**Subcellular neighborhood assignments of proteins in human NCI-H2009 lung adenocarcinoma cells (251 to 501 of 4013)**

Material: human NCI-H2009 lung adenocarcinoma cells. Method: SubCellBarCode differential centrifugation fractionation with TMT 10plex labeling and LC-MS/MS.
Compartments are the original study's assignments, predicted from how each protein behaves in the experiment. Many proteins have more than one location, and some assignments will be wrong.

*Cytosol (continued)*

| gene | protein | note |
| --- | --- | --- |
| DIAPH3 | Protein diaphanous homolog 3 |  |
| DMXL1 | DmX-like protein 1 |  |
| DMXL2 | DmX-like protein 2 |  |
| DNA2 | DNA replication ATP-dependent helicase/nuclease DNA2 | annotated in UniProt as nucleus and mitochondrion |
| DNAAF3 | Dynein axonemal assembly factor 3 |  |
| DNAJB1 | DnaJ homolog subfamily B member 1 |  |
| DNAJB4 | DnaJ homolog subfamily B member 4 |  |
| DNAJB5 | DnaJ homolog subfamily B member 5 |  |
| DNAJC2 | DnaJ homolog subfamily C member 2 |  |
| DNAJC7 | DnaJ homolog subfamily C member 7 |  |
| DOCK4 | Dedicator of cytokinesis protein 4 |  |
| DOCK5 | Dedicator of cytokinesis protein 5 |  |
| DOCK7 | Dedicator of cytokinesis protein 7 | annotated in UniProt as cell projection and axon |
| DOPEY1 | DOPEY1 protein |  |
| DRG1 | Developmentally-regulated GTP-binding protein 1 |  |
| DSTYK | Dual serine/threonine and tyrosine protein kinase |  |
| DUSP12 | Dual specificity protein phosphatase 12 |  |
| DUSP16 | Dual specificity protein phosphatase 16 |  |
| DUSP7 | Dual specificity protein phosphatase 7 |  |
| DVL2 | Segment polarity protein dishevelled homolog DVL-2 |  |
| DVL3 | Segment polarity protein dishevelled homolog DVL-3 |  |
| DYNC1H1 | Cytoplasmic dynein 1 heavy chain 1 |  |
| DYNC1I1 | Cytoplasmic dynein 1 intermediate chain 1 |  |
| DYNC1I2 | Cytoplasmic dynein 1 intermediate chain 2 |  |
| DYNC1LI1 | Cytoplasmic dynein 1 light intermediate chain 1 |  |
| DYNC1LI2 | Cytoplasmic dynein 1 light intermediate chain 2 |  |
| DYNC2H1 | Cytoplasmic dynein 2 heavy chain 1 |  |
| DYNLT1 | Dynein light chain Tctex-type 1 |  |
| DYRK1A | Dual specificity tyrosine-phosphorylation-regulated kinase 1A | annotated in UniProt as nucleus |
| DYRK1B | Dual specificity tyrosine-phosphorylation-regulated kinase 1B | annotated in UniProt as nucleus and nucleolus |
| EDF1 | Endothelial differentiation-related factor 1 |  |
| EDRF1 | Erythroid differentiation-related factor 1 | annotated in UniProt as nucleus |
| EEF1AKMT2 | EEF1A lysine methyltransferase 2 |  |
| EEF1E1 | Eukaryotic translation elongation factor 1 epsilon-1 |  |
| EEF2KMT | Protein-lysine N-methyltransferase EEF2KMT |  |
| EHBP1L1 | EH domain-binding protein 1-like protein 1 | annotated in UniProt as endosome |
| EHD1 | EH domain-containing protein 1 | annotated in UniProt as recycling endosome membrane and early endosome membrane |
| EHD2 | EH domain-containing protein 2 |  |
| EHD3 | EH domain-containing protein 3 | annotated in UniProt as recycling endosome membrane and cell membrane |
| EHD4 | EH domain-containing protein 4 | annotated in UniProt as early endosome membrane and recycling endosome membrane |
| EIF2B2 | Translation initiation factor eIF2B subunit beta |  |
| EIF2B3 | Translation initiation factor eIF2B subunit gamma |  |
| EIF2B4 | Translation initiation factor eIF2B subunit delta |  |
| EIF2D | Eukaryotic translation initiation factor 2D |  |
| EIF3K | Eukaryotic translation initiation factor 3 subunit K |  |
| EIF4B | Eukaryotic translation initiation factor 4B |  |
| EIF4EBP1 | Eukaryotic translation initiation factor 4E-binding protein 1 |  |
| EIF4EBP2 | Eukaryotic translation initiation factor 4E-binding protein 2 |  |
| EIF4H | Eukaryotic translation initiation factor 4H |  |
| EIF5 | Eukaryotic translation initiation factor 5 |  |
| ELF3 | ETS-related transcription factor Elf-3 |  |
| ELMO2 | Engulfment and cell motility protein 2 |  |
| ELMO3 | Engulfment and cell motility protein 3 |  |
| ELOB | Elongin-B | annotated in UniProt as nucleus |
| ELOC | Elongin-C | annotated in UniProt as nucleus |
| ENOPH1 | Enolase-phosphatase E1 |  |
| ENOSF1 | Mitochondrial enolase superfamily member 1 | annotated in UniProt as mitochondrion |
| EPPK1 | Epiplakin |  |
| EPRS | glutamate--tRNA ligase |  |
| ERC1 | ELKS/Rab6-interacting/CAST family member 1 |  |
| ERI3 | ERI1 exoribonuclease 3 |  |
| ERICH3 | Glutamate-rich protein 3 |  |
| ESD | S-formylglutathione hydrolase |  |
| ESPN | Espin |  |
| ETNK1 | Ethanolamine kinase 1 |  |
| EVI5 | Ecotropic viral integration site 5 protein homolog |  |
| EXO5 | Exonuclease V |  |
| EXOC1 | Exocyst complex component 1 |  |
| EXOC5 | Exocyst complex component 5 |  |
| EXOC7 | Exocyst complex component 7 |  |
| FAM114A2 | Protein FAM114A2 |  |
| FAM135A | Protein FAM135A |  |
| FAM83G | Protein FAM83G |  |
| FAM91A1 | Protein FAM91A1 |  |
| FBXO3 | F-box only protein 3 | annotated in UniProt as nucleus |
| FBXO45 | F-box/SPRY domain-containing protein 1 | annotated in UniProt as secreted and postsynaptic cell membrane |
| FDPS | Farnesyl pyrophosphate synthase |  |
| FERMT1 | Fermitin family homolog 1 |  |
| FERMT2 | Fermitin family homolog 2 |  |
| FEZ2 | Fasciculation and elongation protein zeta-2 |  |
| FGD1 | FYVE, RhoGEF and PH domain-containing protein 1 |  |
| FGD4 | FYVE, RhoGEF and PH domain-containing protein 4 |  |
| FHOD3 | FH1/FH2 domain-containing protein 3 |  |
| FIG4 | Polyphosphoinositide phosphatase | annotated in UniProt as endosome membrane |
| FKBP15 | FK506-binding protein 15 |  |
| FKBP3 | Peptidyl-prolyl cis-trans isomerase FKBP3 | annotated in UniProt as nucleus |
| FLNB | Filamin-B |  |
| FN3K | Fructosamine-3-kinase |  |
| FNIP1 | Folliculin-interacting protein 1 |  |
| FOCAD | Focadhesin |  |
| FOXO3 | Forkhead box protein O3 |  |
| FREM1 | FRAS1-related extracellular matrix protein 1 | annotated in UniProt as secreted and extracellular space |
| FRY | Protein furry homolog |  |
| FRYL | Protein furry homolog-like |  |
| FYCO1 | FYVE and coiled-coil domain-containing protein 1 |  |
| GABARAP | Gamma-aminobutyric acid receptor-associated protein |  |
| GABARAPL1 | Gamma-aminobutyric acid receptor-associated protein-like 1 |  |
| GABARAPL2 | Gamma-aminobutyric acid receptor-associated protein-like 2 |  |
| GAK | Cyclin-G-associated kinase |  |
| GALE | UDP-glucose 4-epimerase |  |
| GALK2 | N-acetylgalactosamine kinase |  |
| GALM | Galactose mutarotase |  |
| GAREM1 | GRB2-associated and regulator of MAPK protein 1 |  |
| GBP2 | Guanylate-binding protein 2 |  |
| GBP3 | Guanylate-binding protein 3 |  |
| GBP4 | Guanylate-binding protein 4 |  |
| GDPGP1 | GDP-D-glucose phosphorylase 1 |  |
| GEMIN7 | Gem-associated protein 7 |  |
| GET4 | Golgi to ER traffic protein 4 homolog |  |
| GGA2 | ADP-ribosylation factor-binding protein GGA2 | annotated in UniProt as Golgi and endosome membrane |
| GIPC2 | PDZ domain-containing protein GIPC2 |  |
| GNPNAT1 | Glucosamine 6-phosphate N-acetyltransferase | annotated in UniProt as Golgi and endosome membrane |
| GOLGA3 | Golgin subfamily A member 3 |  |
| GPATCH2 | G patch domain-containing protein 2 | annotated in UniProt as nucleus and nucleolus |
| GPCPD1 | Glycerophosphocholine phosphodiesterase GPCPD1 |  |
| GPN3 | GPN-loop GTPase 3 |  |
| GRB7 | Growth factor receptor-bound protein 7 |  |
| GRIN1 | Glutamate receptor ionotropic, NMDA 1 | annotated in UniProt as cell membrane and postsynaptic cell membrane |
| GSDMC | Gasdermin-C |  |
| GSPT2 | Eukaryotic peptide chain release factor GTP-binding subunit ERF3B |  |
| GSTCD | Glutathione S-transferase C-terminal domain-containing protein |  |
| GSTM3 | Glutathione S-transferase Mu 3 |  |
| GSTO2 | Glutathione S-transferase omega-2 |  |
| GYG1 | Glycogenin-1 |  |
| HABP2 | Factor VII-activating protease | annotated in UniProt as secreted |
| HACE1 | E3 ubiquitin-protein ligase HACE1 |  |
| HAUS3 | HAUS augmin-like complex subunit 3 |  |
| HAUS6 | HAUS augmin-like complex subunit 6 |  |
| HAUS7 | HAUS augmin-like complex subunit 7 |  |
| HDAC4 | Histone deacetylase 4 |  |
| HDAC5 | Histone deacetylase 5 |  |
| HDAC8 | Histone deacetylase 8 |  |
| HEATR5B | HEAT repeat-containing protein 5B |  |
| HEATR6 | HEAT repeat-containing protein 6 |  |
| HECA | Headcase protein homolog |  |
| HECTD2 | Probable E3 ubiquitin-protein ligase HECTD2 |  |
| HECTD3 | E3 ubiquitin-protein ligase HECTD3 |  |
| HECTD4 | Probable E3 ubiquitin-protein ligase HECTD4 | annotated in UniProt as membrane |
| HERC1 | Probable E3 ubiquitin-protein ligase HERC1 |  |
| HFE | Hereditary hemochromatosis protein | annotated in UniProt as cell membrane |
| HIF1AN | Hypoxia-inducible factor 1-alpha inhibitor |  |
| HIP1R | Huntingtin-interacting protein 1-related protein |  |
| HIPK3 | Homeodomain-interacting protein kinase 3 |  |
| HMBS | Porphobilinogen deaminase |  |
| HMMR | Hyaluronan mediated motility receptor |  |
| HNMT | Histamine N-methyltransferase |  |
| HOMER2 | Homer protein homolog 2 |  |
| HOOK2 | Protein Hook homolog 2 |  |
| HPS3 | BLOC-2 complex member HPS3 |  |
| HPS5 | BLOC-2 complex member HPS5 |  |
| HPS6 | BLOC-2 complex member HPS6 |  |
| HSBP1 | Heat shock factor-binding protein 1 | annotated in UniProt as nucleus |
| HSH2D | Hematopoietic SH2 domain-containing protein |  |
| HSP90AA1 | Heat shock protein HSP 90-alpha |  |
| HSPA14 | Heat shock 70 kDa protein 14 |  |
| HSPA1L | Heat shock 70 kDa protein 1-like |  |
| HSPA4 | Heat shock 70 kDa protein 4 |  |
| HSPA4L | Heat shock 70 kDa protein 4L |  |
| HSPA6 | Heat shock 70 kDa protein 6 |  |
| HSPA8 | Heat shock cognate 71 kDa protein |  |
| HSPH1 | Heat shock protein 105 kDa |  |
| HTT | Huntingtin |  |
| IAH1 | Isoamyl acetate-hydrolyzing esterase 1 homolog |  |
| IARS | Isoleucine--tRNA ligase, cytoplasmic |  |
| ICA1L | Islet cell autoantigen 1-like protein |  |
| IDO1 | Indoleamine 2,3-dioxygenase 1 |  |
| IFFO2 | Intermediate filament family orphan 2 |  |
| IFRD1 | Interferon-related developmental regulator 1 |  |
| IFT172 | Intraflagellar transport protein 172 homolog | annotated in UniProt as cell projection and cilium |
| IFT43 | Intraflagellar transport protein 43 homolog |  |
| IFT46 | Intraflagellar transport protein 46 homolog |  |
| IFT52 | Intraflagellar transport protein 52 homolog | annotated in UniProt as cell projection and cilium |
| IFT57 | Intraflagellar transport protein 57 homolog |  |
| IFT88 | Intraflagellar transport protein 88 homolog |  |
| IKBKE | Inhibitor of nuclear factor kappa-B kinase subunit epsilon |  |
| INAVA | Innate immunity activator protein |  |
| INPP5E | Phosphatidylinositol polyphosphate 5-phosphatase type IV |  |
| IP6K2 | Inositol hexakisphosphate kinase 2 | annotated in UniProt as nucleus |
| IPO5 | Importin-5 |  |
| IQGAP3 | Ras GTPase-activating-like protein IQGAP3 |  |
| IQSEC1 | IQ motif and SEC7 domain-containing protein 1 |  |
| IRAK2 | Interleukin-1 receptor-associated kinase-like 2 |  |
| IREB2 | Iron-responsive element-binding protein 2 |  |
| IRF6 | Interferon regulatory factor 6 |  |
| IRS1 | Insulin receptor substrate 1 |  |
| IST1 | IST1 homolog |  |
| ITCH | E3 ubiquitin-protein ligase Itchy homolog |  |
| IVL | Involucrin |  |
| JPT1 | Jupiter microtubule associated homolog 1 |  |
| KANK2 | KN motif and ankyrin repeat domain-containing protein 2 |  |
| KATNB1 | Katanin p80 WD40 repeat-containing subunit B1 |  |
| KATNBL1 | KATNB1-like protein 1 |  |
| KBTBD2 | Kelch repeat and BTB domain-containing protein 2 |  |
| KCMF1 | E3 ubiquitin-protein ligase KCMF1 |  |
| KCTD5 | BTB/POZ domain-containing protein KCTD5 |  |
| KHNYN | Protein KHNYN |  |
| KIAA0586 | Protein TALPID3 |  |
| KIAA0930 | Uncharacterized protein KIAA0930 |  |
| KIAA1468 | RAB11-binding protein RELCH |  |
| KIF13A | Kinesin-like protein KIF13A |  |
| KIF1B | Kinesin-like protein KIF1B |  |
| KIF7 | Kinesin-like protein KIF7 |  |
| KIZ | Centrosomal protein kizuna |  |
| KLHDC10 | Kelch domain-containing protein 10 |  |
| KLHDC2 | Kelch domain-containing protein 2 | annotated in UniProt as nucleus |
| KLHL2 | Kelch-like protein 2 |  |
| KLHL20 | Kelch-like protein 20 |  |
| KLHL24 | Kelch-like protein 24 |  |
| KLHL36 | Kelch-like protein 36 |  |
| KLHL42 | Kelch-like protein 42 |  |
| KLHL9 | Kelch-like protein 9 |  |
| KPNA3 | Importin subunit alpha-4 |  |
| KPNA6 | Importin subunit alpha-7 |  |
| KPTN | KICSTOR complex protein kaptin | annotated in UniProt as lysosome and cell projection |
| LACTB2 | Endoribonuclease LACTB2 | annotated in UniProt as mitochondrion |
| LANCL1 | Glutathione S-transferase LANCL1 |  |
| LANCL2 | LanC-like protein 2 |  |
| LARS | leucine--tRNA ligase |  |
| LATS2 | Serine/threonine-protein kinase LATS2 |  |
| LBHD1 | LBH domain-containing protein 1 |  |
| LDHA | L-lactate dehydrogenase A chain |  |
| LDHB | L-lactate dehydrogenase B chain |  |
| LHPP | Phospholysine phosphohistidine inorganic pyrophosphate phosphatase |  |
| LIMK1 | LIM domain kinase 1 |  |
| LIPE | Hormone-sensitive lipase |  |
| LPIN1 | Phosphatidate phosphatase LPIN1 |  |
| LPIN2 | Phosphatidate phosphatase LPIN2 |  |
| LRCH1 | Leucine-rich repeat and calponin homology domain-containing protein 1 |  |
| LRCH3 | DISP complex protein LRCH3 |  |
| LRRC14 | Leucine-rich repeat-containing protein 14 |  |
| LRRC28 | Leucine-rich repeat-containing protein 28 |  |
| LRRC40 | Leucine-rich repeat-containing protein 40 |  |
| LRRC47 | Leucine-rich repeat-containing protein 47 |  |
| LRRC57 | Leucine-rich repeat-containing protein 57 | annotated in UniProt as membrane |
| LRRFIP2 | Leucine-rich repeat flightless-interacting protein 2 |  |
| LRRK1 | Leucine-rich repeat serine/threonine-protein kinase 1 |  |
| LTF | Lactotransferrin |  |
| LTV1 | Protein LTV1 homolog |  |
| LYST | Lysosomal-trafficking regulator |  |
| LZTR1 | Leucine-zipper-like transcriptional regulator 1 | annotated in UniProt as endomembrane system and recycling endosome |
| MACF1 | Microtubule-actin cross-linking factor 1, isoforms 1/2/3/4/5 |  |
| MAGEA12 | Melanoma-associated antigen 12 |  |
| MAGED1 | Melanoma-associated antigen D1 |  |
| MAN2C1 | Alpha-mannosidase 2C1 |  |
| MAP1B | Microtubule-associated protein 1B |  |
| MAP2K4 | Dual specificity mitogen-activated protein kinase kinase 4 |  |
| MAP2K7 | Dual specificity mitogen-activated protein kinase kinase 7 |  |
| MAP3K5 | Mitogen-activated protein kinase kinase kinase 5 |  |
| MAP3K6 | Mitogen-activated protein kinase kinase kinase 6 |  |
| MAP4 | Microtubule-associated protein 4 |  |
| MAP4K3 | Mitogen-activated protein kinase kinase kinase kinase 3 |  |